## Cd47 Leukocyte surface antigen CD47 in Rattus norvegicus

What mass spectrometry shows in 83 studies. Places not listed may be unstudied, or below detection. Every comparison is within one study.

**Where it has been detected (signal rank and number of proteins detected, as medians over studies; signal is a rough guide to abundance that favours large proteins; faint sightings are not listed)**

- blood: rank 71 of 1400 (1 study)
- spleen: rank 180 of 2600 (1 study)
- spinal cord: rank 290 of 5500 (4 studies, 110 to 2500)
- cerebellum molecular layer: rank 280 of 5100 (1 study)
- submandibular gland: rank 400 of 4700 (1 study)
- NR8383 cells: rank 490 of 6000 (1 study)
- cerebral cortex: rank 450 of 3900 (1 study)
- frontal cortex: rank 570 of 5800 (2 studies, 560 to 580)
- biotube graft: rank 300 of 1600 (1 study)
- lung: rank 560 of 5100 (3 studies, 180 to 3100)
- brain: rank 440 of 3000 (8 studies, middle half 170 to 870)
- neocortex: rank 480 of 3300 (1 study)
- bone marrow mesenchymal stromal cells: rank 750 of 7300 (1 study)
- cerebellar white matter: rank 620 of 4900 (1 study)
- glomerulus: rank 750 of 6200 (1 study)
- R28 cells: rank 640 of 4200 (1 study)
- trigeminal ganglion: rank 720 of 4800 (1 study)
- atrial cardiomyocytes: rank 700 of 4400 (1 study)
- hippocampus: rank 680 of 4200 (10 studies, middle half 530 to 780)
- INS-1E cells: rank 1100 of 10000 (1 study)
- Sertoli cells: rank 820 of 4400 (1 study)
- medial prefrontal cortex: rank 860 of 4500 (1 study)
- cultured neuronal cells: rank 1000 of 6300 (1 study)
- nucleus accumbens: rank 1200 of 5900 (2 studies, 160 to 2200)
- lateral septum: rank 950 of 3800 (1 study)
- medial amygdala: rank 1000 of 4500 (1 study)
- cortical neurons: rank 920 of 3300 (2 studies, 840 to 1000)
- cochlea: rank 750 of 2000 (1 study)
- kidney: rank 1100 of 4000 (6 studies, 600 to 1800)
- heart: rank 1200 of 4200 (9 studies, middle half 800 to 1300)
- kidney tubules: rank 1500 of 5900 (1 study)
- neurointermediate lobe of pituitary: rank 1700 of 7400 (2 studies, 1100 to 2300)
- liver: rank 1100 of 3000 (10 studies, middle half 920 to 1500)
- testis: rank 1100 of 3000 (4 studies, 760 to 2400)
- left ventricle: rank 1700 of 5400 (1 study)
- prostate: rank 1500 of 3900 (1 study)
- oligodendrocyte precursor cells: rank 1500 of 3400 (1 study)
- heart left ventricle: rank 1500 of 3300 (4 studies, 1200 to 1700)
- skeletal muscle: rank 1300 of 2600 (2 studies, 680 to 1900)
- cardiomyocytes: rank 2000 of 4700 (2 studies, 1200 to 2800)
- right atrium: rank 2200 of 5700 (1 study)
- left atrium: rank 2200 of 5600 (1 study)
- astrocytes: rank 1900 of 3700 (1 study)
- right ventricle: rank 2200 of 5300 (1 study)
- spermatids: rank 2200 of 4200 (1 study)
- spermatocytes: rank 2200 of 4300 (1 study)
- INS-1 832/13 cells: rank 2200 of 3200 (1 study)
- INS-1 cells: rank 3000 of 5000 (1 study)

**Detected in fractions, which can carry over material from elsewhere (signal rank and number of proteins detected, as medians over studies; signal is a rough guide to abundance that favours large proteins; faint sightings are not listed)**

- cortical neurons, cell surface: rank 17 of 830 (1 study)
- frontal cortex, synaptosomes: rank 330 of 6700 (1 study)
- brain, synaptic vesicles: rank 210 of 2300 (2 studies, 170 to 250)
- striatum, membranes: rank 290 of 2400 (1 study)
- INS-1E cells, nucleus: rank 650 of 9300 (1 study)
- INS-1E cells, membranes: rank 970 of 9300 (1 study)
- hippocampus, synaptoneurosomes: rank 730 of 3800 (1 study)
- PC12 cells, culture medium: rank 520 of 1900 (1 study)
- liver, microsomes: rank 1300 of 5400 (1 study)

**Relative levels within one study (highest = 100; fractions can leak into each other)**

- brain 100, lung 47, spleen 43, heart 17, down to skeletal muscle 9
- lung 100, kidney 31, skeletal muscle 19, testis 16
- microvascular fragment spheroids 100, angiotumoroids 47, tumor cell spheroids 19
- fractions of INS-1E cells: nucleus 100, membranes 38, whole 31, cytoplasm 3

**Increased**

- angiotumoroid (tumor cells plus microvascular fragments) vs tumor cell spheroid, in angiotumoroids of primary rat breast tumor cells co-cultured with adipose-derived microvascular fragments in low-attachment culture vs spheroids of primary rat breast tumor cells grown in low-attachment culture: 2.2-fold (n=4)

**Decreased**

- angiotumoroid (tumor cells plus microvascular fragments) vs microvascular fragment spheroid, in angiotumoroids of primary rat breast tumor cells co-cultured with adipose-derived microvascular fragments in low-attachment culture vs spheroids of rat adipose-derived microvascular fragments grown in low-attachment culture: 2.1-fold (n=4)
- 3D spheroid culture vs 2D monolayer culture, in primary cells from DMBA-induced mammary tumours of female Wistar rats, expanded in culture: 1.7-fold (n=5)

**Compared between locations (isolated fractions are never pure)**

- brain vs liver, in Rattus norvegicus: 2.3-fold higher (n=3)
- defect callus with scaffold vs contralateral bone, diabetic rats, 21 days, in femoral bone tissue of rats: 2-fold lower (n=4)
- cytoplasm vs total lysate, in Rattus norvegicus INS-1E cells: 14-fold lower (n=3)
- nucleus vs total lysate, in Rattus norvegicus INS-1E cells: 2.9-fold higher (n=3)
- kidney vs lung, in Rattus norvegicus: 3.1-fold lower (n=8, technical repeats)
- tubules vs glomeruli, after ex vivo perifusion, in Rattus norvegicus: 2.8-fold lower (n=3)
- left atrium vs left ventricle, in heart tissue of rats: 1.6-fold lower (n=3)
- liver vs brain, in Rattus norvegicus: 6.2-fold lower (n=8, technical repeats)
- lung vs kidney, in Rattus norvegicus: 3-fold higher (n=4)
- skeletal muscle vs liver, both fresh frozen, in Rattus norvegicus: 2.6-fold lower (n=4)
- testis vs kidney, in Rattus norvegicus: 1.8-fold lower (n=4)